**Reticulocalbin-1 (RCN1) in Homo sapiens [Q15293] (entries 1 to 252 of 1263)**

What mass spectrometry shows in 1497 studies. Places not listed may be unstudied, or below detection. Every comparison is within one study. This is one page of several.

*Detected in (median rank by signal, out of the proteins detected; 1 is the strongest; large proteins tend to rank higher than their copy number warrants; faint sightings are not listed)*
astrocytes (Homo sapiens with Severe acute respiratory syndrome coronavirus 2): no. 52 of 5600 (1 study)
astrocytes (Homo sapiens with Human immunodeficiency virus 1 with Severe acute respiratory syndrome coronavirus 2): no. 54 of 5600 (1 study)
neural retina: no. 28 of 810 (1 study)
cardiac endothelial cells: no. 96 of 8400 (1 study)
bone marrow mesenchymal stromal cells: no. 82 of 4800 (2 studies, 45 to 120)
olfactory neuroepithelial cells: no. 65 of 2900 (1 study)
kidney endothelial cells: no. 120 of 8500 (1 study)
lung endothelial cells: no. 120 of 8500 (1 study)
pericytes (Homo sapiens with Severe acute respiratory syndrome coronavirus 2): no. 120 of 6500 (1 study)
blood outgrowth endothelial cells: no. 140 of 8300 (1 study)
telencephalic organoids: no. 120 of 5900 (1 study)
liver endothelial cells: no. 140 of 8400 (1 study)
dental pulp stem cells: no. 100 of 4400 (1 study)
coronary artery smooth muscle cells: no. 94 of 3600 (2 studies, 78 to 110)
endothelial colony forming cells: no. 150 of 8300 (1 study)
pericytes (Homo sapiens with Human immunodeficiency virus 1 with Severe acute respiratory syndrome coronavirus 2): no. 130 of 6500 (1 study)
BeWo b30 cells: no. 110 of 4000 (1 study)
cortex-derived Silk-Ovarioids: no. 43 of 580 (1 study)
mature monocyte-derived dendritic cells: no. 110 of 3800 (1 study)
granulosa cells: no. 120 of 4000 (4 studies, 78 to 230)
aortic endothelial cells: no. 150 of 6100 (2 studies)
cholangiocytes: no. 170 of 7500 (1 study)
cytotrophoblast progenitor cells: no. 110 of 2900 (1 study)
coronary artery endothelial cells: no. 130 of 3900 (4 studies, 49 to 180)
SGBS preadipocytes: no. 100 of 2600 (1 study)
HMC3 cells: no. 190 of 8100 (2 studies, 140 to 240)
stem cell-derived islets: no. 140 of 4700 (1 study)
HSMM-C3 cells: no. 130 of 4100 (1 study)
differentiated neural progenitor cells: no. 160 of 5900 (1 study)
kidney tubular epithelial cells: no. 200 of 9200 (1 study)
U-87 MG cells: no. 160 of 5200 (4 studies, 61 to 1000)
induced hepatocytes: no. 170 of 5900 (1 study)
meibomian gland carcinoma cells: no. 140 of 3800 (1 study)
neural progenitor cells: no. 170 of 5700 (5 studies, 39 to 320)
OVCAR-3 cells: no. 200 of 7300 (3 studies, 170 to 790)
medulla-derived Silk-Ovarioids: no. 56 of 580 (1 study)
iPSC-derived myoblasts: no. 180 of 5700 (1 study)
SK-HEP-1 cells: no. 140 of 3600 (1 study)
iPSC-derived retinal pigment epithelium: no. 210 of 7600 (1 study)
PEO1 cells: no. 190 of 6300 (1 study)
COR-L24 cells: no. 220 of 8500 (1 study)
Tig120 fibroblasts: no. 140 of 3500 (1 study)
DKFZ-BT66 cells: no. 190 of 5700 (1 study)
brain endothelial cells: no. 230 of 8500 (1 study)
pericytes: no. 200 of 6500 (1 study)
neural stem cells: no. 230 of 8400 (2 studies, 190 to 280)
RH36 cells: no. 170 of 4300 (1 study)
lentoid bodies: no. 240 of 8700 (1 study)
451Lu cells: no. 160 of 4000 (1 study)
testicular peritubular cells: no. 130 of 2600 (2 studies, 110 to 150)
OV231 cells: no. 220 of 7200 (1 study)
skin tumor: no. 210 of 6500 (1 study)
aortic smooth muscle cells: no. 190 of 5300 (1 study)
HFF-1 cells (Homo sapiens with Monkeypox virus): no. 150 of 3000 (1 study)
SNU-387 cells: no. 220 of 6300 (2 studies, 170 to 260)
A-498 cells: no. 200 of 5300 (2 studies)
dermal fibroblasts: no. 200 of 5300 (10 studies, middle half 140 to 240)
cerebral organoids: no. 210 of 5400 (9 studies, middle half 170 to 340)
U251 cells: no. 210 of 5400 (3 studies, 160 to 260)
skeletal muscle organoids: no. 86 of 920 (1 study)
RD cells: no. 250 of 7700 (2 studies, 220 to 290)
hepatic stellate cells: no. 230 of 6400 (1 study)
colorectal cancer organoids: no. 230 of 6200 (3 studies, 95 to 320)
double-positive cells: no. 220 of 5800 (1 study)
SU.86.86 cells: no. 260 of 7900 (1 study)
GAMG cells: no. 250 of 7000 (2 studies, 240 to 250)
ERα-CALUX cells: no. 210 of 4700 (1 study)
choroid plexus organoids: no. 240 of 6300 (1 study)
iPSC-derived podocytes: no. 180 of 3400 (1 study)
valve interstitial cells: no. 270 of 7600 (1 study)
fibroblasts: no. 240 of 5700 (6 studies, 140 to 990)
iPSC-derived cardiac cells: no. 260 of 6800 (1 study)
pluripotent stem cell-derived neurons: no. 200 of 4100 (1 study)
BT-20 cells: no. 250 of 6000 (2 studies, 190 to 300)
fibroblasts (Homo sapiens with Human betaherpesvirus 5): no. 270 of 6900 (1 study)
umbilical vein endothelial cells: no. 210 of 4100 (6 studies, 100 to 430)
placenta: no. 130 of 1600 (3 studies, 76 to 440)
MRC-5 cells (Homo sapiens with Simian adenovirus Y25 with Severe acute respiratory syndrome coronavirus 2): no. 250 of 5900 (1 study)
internal thoracic artery endothelial cells: no. 180 of 3000 (1 study)
myoblasts: no. 170 of 2700 (2 studies, 160 to 180)
MDA-MB-436 cells: no. 130 of 1600 (1 study)
EA.hy926 cells: no. 290 of 7900 (2 studies, 240 to 340)
H1975 cells: no. 180 of 3000 (1 study)
cultured adipocytes: no. 260 of 6000 (1 study)
gastric cancer cell lines: no. 290 of 7500 (1 study)
skin fibroblasts: no. 210 of 3900 (10 studies, middle half 150 to 350)
SW480 cells: no. 270 of 6500 (9 studies, middle half 170 to 380)
HUVEC: no. 260 of 6000 (7 studies, 140 to 1300)
LM3 cells: no. 240 of 5300 (1 study)
HEK293A cells: no. 220 of 4400 (1 study)
cancer-associated fibroblasts: no. 280 of 6700 (2 studies, 240 to 320)
HFFF-TERT fibroblasts (Homo sapiens with human cytomegalovirus): no. 260 of 5800 (1 study)
NCI-H1568 cells: no. 290 of 7200 (1 study)
melanoma: no. 300 of 7300 (3 studies, 100 to 1300)
osteoblasts: no. 300 of 7100 (1 study)
SW1990 cells: no. 300 of 7000 (1 study)
HFF-1 cells (Homo sapiens with Human betaherpesvirus 5): no. 250 of 5100 (1 study)
brain microvascular endothelial cells: no. 250 of 4900 (5 studies, 220 to 320)
monocyte-derived mature dendritic cells (Homo sapiens with Human alphaherpesvirus 1): no. 220 of 3900 (1 study)
brown adipocytes: no. 200 of 3100 (1 study)
LNCaP AI cells: no. 300 of 6700 (1 study)
MRC-5 cells: no. 220 of 3500 (3 studies, 100 to 230)
myoblasts (Homo sapiens with Zika virus): no. 210 of 3300 (1 study)
Calu-3 cells: no. 320 of 7400 (2 studies, 220 to 420)
synovial fibroblasts: no. 170 of 2200 (3 studies, 58 to 220)
endometrial stromal cells: no. 130 of 1300 (1 study)
ECRF24 cells: no. 220 of 3300 (1 study)
PANC-1 and stellate cell co-culture: no. 180 of 2200 (1 study)
SCC61 cells: no. 220 of 3300 (1 study)
HK-2 cells (Homo sapiens with Severe acute respiratory syndrome coronavirus 2): no. 250 of 4300 (1 study)
monocyte-derived mature dendritic cells: no. 240 of 3900 (1 study)
QBI-293 cells: no. 320 of 7000 (1 study)
MDA-MB-468 cells: no. 290 of 5600 (5 studies, 190 to 740)
MKL-1 cells (Homo sapiens with Merkel cell polyomavirus): no. 240 of 3900 (1 study)
iPSC-derived cardioids: no. 270 of 4600 (1 study)
bone marrow stromal stem cells: no. 240 of 3700 (1 study)
endothelial cells: no. 200 of 2700 (2 studies, 36 to 370)
KGN cells: no. 250 of 4100 (3 studies, 120 to 280)
cortical organoids: no. 280 of 4800 (5 studies, 140 to 1000)
RCC4 cells: no. 320 of 6300 (1 study)
tumor pericytes: no. 300 of 5600 (1 study)
mesenchymal stem cells: no. 280 of 4800 (4 studies, 110 to 400)
pancreatic β-like cell spheroids: no. 200 of 2400 (1 study)
ovarian tumor: no. 350 of 7300 (3 studies, 270 to 810)
cartilage chondrocytes: no. 230 of 3100 (1 study)
colon cancer cells: no. 330 of 6100 (1 study)
ACH-3P cells: no. 210 of 2600 (1 study)
MFM223 and MDA-MB-231 cells: no. 350 of 6900 (1 study)
WPMY-1 cells: no. 230 of 3100 (1 study)
Merkel cell carcinoma xenograft tumor (Homo sapiens with Mus musculus): no. 440 of 11000 (1 study)
dermal lymphatic endothelial cells: no. 290 of 4600 (1 study)
ARPE-19 cells: no. 350 of 6600 (2 studies, 290 to 420)
HFF-1 cells: no. 300 of 4700 (4 studies, 150 to 480)
QH cells: no. 260 of 3500 (1 study)
HEK293T cells (Homo sapiens with Severe acute respiratory syndrome coronavirus 2): no. 320 of 5200 (1 study)
bladder cancer cell lines: no. 300 of 4900 (1 study)
metastatic pancreatic ductal adenocarcinoma tumor: no. 370 of 7000 (1 study)
OV81.2 cells: no. 380 of 7200 (1 study)
PeTa cells: no. 270 of 3700 (1 study)
HCT-15 cells: no. 350 of 5900 (2 studies, 170 to 520)
iPSC-derived neural cells: no. 410 of 8300 (1 study)
iPSC-derived midbrain dopaminergic neurons: no. 370 of 6800 (2 studies, 250 to 500)
astrocytes: no. 290 of 4000 (3 studies, 140 to 420)
monocyte-derived mature dendritic cells (Homo sapiens with Human alphaherpesvirus 2): no. 280 of 3900 (1 study)
NLF cells: no. 270 of 3600 (1 study)
chorionic villus: no. 120 of 680 (1 study)
WM239A cells: no. 390 of 7200 (1 study)
HD-MB03 cells: no. 300 of 4300 (2 studies, 280 to 330)
GP2d cells: no. 360 of 6200 (1 study)
neurons: no. 350 of 5800 (1 study)
stem cell-derived cerebral organoids: no. 350 of 5600 (1 study)
LS180 cells: no. 490 of 11000 (1 study)
HPNE cells: no. 330 of 4900 (1 study)
OMM2.3 cells: no. 270 of 3300 (1 study)
pancreatic cancer cell lines: no. 280 of 3500 (1 study)
giant cell tumor of bone cells: no. 400 of 7000 (1 study)
MEL202 R625G-DEG cells: no. 430 of 7900 (1 study)
SW480 and SW620 cells: no. 290 of 3700 (1 study)
fibroblasts (Homo sapiens with human cytomegalovirus): no. 390 of 6600 (1 study)
iPSC-derived astrocytes (Homo sapiens with JC polyomavirus): no. 420 of 7600 (1 study)
breast cell lines: no. 240 of 2300 (1 study)
WaGa cells (Homo sapiens with Merkel cell polyomavirus): no. 320 of 4200 (1 study)
intrahepatic cholangiocarcinoma cell lines: no. 260 of 2700 (1 study)
adipose-derived stem cells: no. 280 of 3100 (1 study)
patient-derived glioblastoma cells: no. 320 of 4100 (1 study)
LX-2 cells: no. 430 of 7300 (2 studies, 260 to 600)
Hs 578T cells: no. 380 of 5600 (2 studies, 240 to 510)
HUVEC-CS cells: no. 390 of 5900 (1 study)
NCI-H1975 cells: no. 380 of 5500 (2 studies, 330 to 420)
A549-ACE2 cells (Homo sapiens with Severe acute respiratory syndrome coronavirus 2): no. 390 of 5700 (3 studies, 380 to 650)
foreskin fibroblasts: no. 280 of 3000 (3 studies, 200 to 370)
naive pluripotent stem cells: no. 340 of 4300 (1 study)
U2OS cells: no. 370 of 4800 (20 studies, middle half 270 to 720)
podocytes: no. 260 of 2400 (1 study)
H4 cells: no. 380 of 5100 (1 study)
A549-ACE2 cells (Homo sapiens with Severe acute respiratory syndrome-related coronavirus): no. 400 of 5700 (1 study)
HCC1937 cells: no. 340 of 4100 (1 study)
iPSC-derived neuronal cells: no. 460 of 7600 (1 study)
EBC-1 cells: no. 380 of 5000 (2 studies, 130 to 620)
HFFF2 cells: no. 440 of 6700 (1 study)
C3A cells: no. 320 of 3400 (1 study)
iPSC-derived astrocytes: no. 450 of 6800 (4 studies, 140 to 560)
MNT-1 cells: no. 410 of 5800 (2 studies, 380 to 440)
bone marrow mesenchymal progenitor cells: no. 320 of 3500 (1 study)
SK-MEL-28 cells: no. 460 of 7000 (2 studies)
RPTEC/TERT1 cells: no. 320 of 3300 (2 studies, 310 to 330)
H226 cells: no. 310 of 3100 (1 study)
trophoblast stem cells: no. 400 of 5200 (2 studies, 300 to 500)
N/TERT-1 keratinocytes: no. 470 of 6900 (1 study)
SUM159PT cells: no. 420 of 5600 (6 studies, 68 to 990)
iPSC-derived midbrain progenitor cells: no. 460 of 6700 (1 study)
chorionic villi: no. 190 of 1100 (2 studies, 180 to 200)
SNU-423 cells: no. 460 of 6600 (1 study)
HCCLM3 cells: no. 440 of 5800 (1 study)
BJ fibroblasts: no. 280 of 2500 (1 study)
liver sinusoidal endothelial cells: no. 470 of 6800 (1 study)
iPSC-derived skeletal muscle cells: no. 200 of 1200 (1 study)
enteroids: no. 460 of 6300 (1 study)
Hep3B2.1-7 cells: no. 470 of 6600 (1 study)
A549-ACE2 cells: no. 440 of 5700 (3 studies, 420 to 640)
SU-DIPGXIII cells: no. 300 of 2600 (1 study)
BxPC-3 cells: no. 340 of 3300 (3 studies, 340 to 480)
bile duct: no. 400 of 4600 (1 study)
trophectoderm stem cells: no. 320 of 3000 (1 study)
NCH82 cells: no. 300 of 2600 (1 study)
prostate cancer organoids: no. 500 of 7100 (1 study)
glioblastoma tumor: no. 340 of 3100 (1 study)
786-O cells: no. 280 of 2200 (1 study)
BJ-5ta cells: no. 490 of 6400 (1 study)
ACHN cells: no. 360 of 3400 (1 study)
OVCAR-8 cells: no. 480 of 6000 (3 studies, 230 to 660)
triple-negative breast cancer cells: no. 290 of 2300 (1 study)
MDA-MB-231 cells: no. 400 of 4100 (40 studies, middle half 270 to 640)
placenta barrier model: no. 520 of 7000 (1 study)
tear fluid: no. 300 of 2400 (7 studies, 190 to 670)
NCI-H1650 cells: no. 360 of 3300 (1 study)
bone marrow stromal cells: no. 330 of 2800 (2 studies, 310 to 350)
pancreatic cancer cells: no. 500 of 6300 (3 studies, 180 to 1300)
neural stem cell spheroids: no. 320 of 2600 (1 study)
A549 cells: no. 500 of 6200 (32 studies, middle half 360 to 660)
HEK293 Flp-In cells: no. 580 of 8400 (1 study)
midbrain organoids: no. 420 of 4400 (2 studies, 230 to 610)
SaOS-2 cells: no. 470 of 5400 (2 studies, 370 to 570)
HSC-6 cells: no. 360 of 3200 (1 study)
lung microvascular endothelial cells: no. 430 of 4600 (1 study)
293T cells (Homo sapiens with Severe acute respiratory syndrome coronavirus 2): no. 560 of 7600 (1 study)
SK-MEL-2 cells: no. 520 of 6600 (1 study)
SK-OV-3 cells: no. 400 of 3900 (5 studies, 160 to 1300)
OMM2.5 cells: no. 370 of 3400 (1 study)
SK-N-SH cells (Homo sapiens with Severe acute respiratory syndrome coronavirus 2): no. 440 of 4600 (1 study)
medulloblastoma: no. 570 of 7700 (2 studies, 400 to 740)
SCC13 cells: no. 430 of 4400 (1 study)
jejunal enteroids: no. 540 of 6700 (1 study)
dermal microvascular endothelial cells: no. 540 of 6700 (2 studies, 310 to 760)
myotubes: no. 330 of 2500 (3 studies, 110 to 400)
LN-18 cells: no. 310 of 2300 (1 study)
SCC-25 cells: no. 380 of 3300 (1 study)
2102Ep cells: no. 380 of 3200 (1 study)
A431/CCKBR cells: no. 390 of 3500 (1 study)
AC16 cells: no. 530 of 6500 (2 studies, 420 to 640)
low-grade serous ovarian carcinoma cell lines: no. 490 of 5500 (1 study)
RMG-1 cells: no. 340 of 2500 (1 study)
DLD-1 cells: no. 420 of 3800 (9 studies, middle half 340 to 470)
articular chondrocytes: no. 430 of 4000 (2 studies, 210 to 650)
SQ20B cells: no. 390 of 3200 (1 study)
glioblastoma stem cells: no. 370 of 2900 (2 studies, 220 to 520)
KURAMOCHI cells: no. 490 of 5100 (1 study)
LM2 cells: no. 590 of 7400 (1 study)
C-28/I2 cells: no. 430 of 3800 (1 study)
brainstem organoids: no. 380 of 3000 (1 study)
mature monocyte-derived dendritic cells (Homo sapiens with human herpesvirus 2): no. 430 of 3800 (1 study)
oral squamous cell carcinoma: no. 470 of 4600 (1 study)